## PC 24:0_18:3

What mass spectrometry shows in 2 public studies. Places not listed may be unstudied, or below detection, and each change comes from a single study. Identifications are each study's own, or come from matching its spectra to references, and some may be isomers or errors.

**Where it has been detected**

- aerial parts (Arabidopsis thaliana) [1 study]
- skeletal muscle (Danio rerio) [1 study]
- aerial parts (Oryza sativa) [1 study]
- aerial parts (Solanum melongena) [1 study]